## Os12g0541000 – Os12g0541000 protein, Oryza sativa

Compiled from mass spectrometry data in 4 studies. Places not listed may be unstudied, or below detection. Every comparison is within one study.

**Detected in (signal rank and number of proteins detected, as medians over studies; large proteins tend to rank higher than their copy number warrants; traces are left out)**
  leaf — no. 1200 of 8200 (2 studies, 1200 to 1300)
  seedling — no. 1200 of 4200 (1 study)
  shoot (Oryza sativa with Rhizoctonia solani) — no. 1500 of 4300 (1 study)
  shoot — no. 1600 of 4300 (1 study)